## Subcellular compartment assignments of proteins in mouse tibialis anterior muscle after contraction

The tibialis anterior muscle of mice was made to contract for 15 minutes and then collected. It was separated by sequential fractionation into subcellular fractions and analysed by data-independent acquisition mass spectrometry. Proteins were assigned to compartments from their distribution across the fractions. The experiment asked whether contraction, a form of cellular stress, relocates ribosomal proteins as hypertonic stress does in cultured cells.

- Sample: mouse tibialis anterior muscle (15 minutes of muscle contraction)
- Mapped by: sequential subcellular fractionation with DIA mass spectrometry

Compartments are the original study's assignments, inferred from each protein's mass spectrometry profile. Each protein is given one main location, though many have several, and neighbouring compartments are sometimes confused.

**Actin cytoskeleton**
symbol	note
Actb	
Actn1	
Actr10	
Actr2	
Actr3	
Arpc1b	
Arpc2	
Arpc3	
Arpc4	
Arpc5	
Arpc5l	
Cap1	annotated in UniProt as cell membrane
Capza2	
Capzb	
Cfl2	
Flnb	
Lasp1	
Tln2	
Tmod1	
Tpm1	
Tpm3	
Tpm4	

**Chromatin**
- H1-2
- H1-4

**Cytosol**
- Aars1
- Cars1
- Cbr1
- Cdc37
- Gart
- Gbe1
- Glo1
- Hspa4
- Mat2a
- Mpi
- Oplah
- Pgls
- Pgm1
- Phpt1
- Ppm1f
- Prdx2
- Sars1
- Sgta
- Taldo1
- Ube2m

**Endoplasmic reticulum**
- Atp2a2
- Canx
- Ddost
- Dhrs7b
- Emc3
- Ephx1
- Erp29
- Erp44
- H6pd
- Mia3
- Minpp1
- P4hb
- Pdia3
- Pdia4
- Pigs
- Por
- Rpn1
- Sec61b
- Serpinh1
- Srpra
- Ssr1
- Stt3b
- Tecr
- Tmx1
- Tmx3
- Txndc12
- Txndc5

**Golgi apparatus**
- Bpnt2
- Golga5

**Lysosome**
- Ctsb
- Ctsd
- Psap

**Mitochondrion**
- Aars2
- Abcb7
- Acaa2
- Acad8
- Acads
- Acadsb
- Acat1
- Aco2
- Agk
- Aldh2
- Aldh4a1
- Aldh5a1
- Atp5f1c
- Atp5f1d
- Atp5mg
- Atp5pd
- Atp5pf
- Bcat2
- Bckdk
- Clybl
- Coq5
- Coq8a
- Coq9
- Cox4i1
- Cox5b
- Cox6c
- Cpt2
- Cs
- Cyc1
- Dbt
- Dhodh
- Dlat
- Dld
- Dmac2l
- Echs1
- Eci1
- Etfa
- Etfdh
- Fech
- Glud1
- Gpd2
- Hadha
- Hibch
- Idh3a
- Idh3b
- Idh3g
- Ivd
- Lars2
- Letm1
- Mmut
- Mpc2
- Ndufa10
- Ndufa2
- Ndufa3
- Ndufb3
- Ndufs2
- Ndufs4
- Ndufs6
- Ndufs7
- Ndufs8
- Ndufv2
- Nnt
- Oat
- Ogdh
- Oxct1
- Pdhx
- Pdk1
- Pdp1
- Pitrm1
- Pmpca
- Pmpcb
- Ppif
- Sdha
- Sqor
- Suclg1
- Timm23
- Timm44
- Timm50
- Timm8b
- Timm9
- Tomm40
- Tomm70
- Tsfm
- Tufm
- Uqcrc1
- Uqcrc2
- Uqcrfs1

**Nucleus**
- Dnttip2
- H1-0
- H1-5
- H4c1
- Lmna
- Lmnb1
- Nup155

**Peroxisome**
- Acox1
- Hsd17b4
- Pecr
- Phyh
- Pxmp2

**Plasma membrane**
- Atp1a1
- Atp1b1
- Bcam
- Cd151
- Itga6
- Itgb1
- Lnpep
- Ralb
- Snap23

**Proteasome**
- Psma1
- Psma2
- Psma4
- Psma5
- Psma6
- Psma7
- Psmb1
- Psmb2
- Psmb3
- Psmb4
- Psmb6
- Psmb7
- Psmc1
- Psmc2
- Psmc4
- Psmd1
- Psmd11
- Psmd12
- Psmd13
- Psmd14
- Psmd2
- Psmd3
- Psmd4
- Psmd6
- Psmd7
- Psmd8
- Psme1
- Psme2
- Psme3

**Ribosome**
symbol	note
Rpl10	
Rpl10a	
Rpl12	
Rpl13	
Rpl13a	
Rpl14	
Rpl15	
Rpl18	
Rpl18a	
Rpl21	
Rpl22	
Rpl23a	
Rpl24	
Rpl27	
Rpl27a	
Rpl28	
Rpl31	
Rpl34	
Rpl35	
Rpl37a	
Rpl38	
Rpl4	
Rpl5	
Rpl6	
Rpl7	
Rpl7a	
Rpl8	
Rpl9	
Rplp0	
Rplp2	
Rps11	
Rps12	annotated in UniProt as nucleus and nucleolus
Rps13	
Rps14	
Rps15	
Rps15a	
Rps16	
Rps19	
Rps2	
Rps20	
Rps25	
Rps26	
Rps29	
Rps3	
Rps3a	
Rps4x	
Rps5	
Rps6	
Rps8	
Rps9	
Rpsa	

Muscle-relevant markers appear in their expected compartments. The sarco/endoplasmic reticulum calcium pump ATP2A2 is in the ER, the Na+/K+-ATPase subunits and integrins are at the plasma membrane, and TCA cycle enzymes (citrate synthase, OGDH, SDHA) are mitochondrial. Fewer proteins are assigned here than in cell lines or soft tissues, reflecting the dominance of contractile proteins in muscle extracts.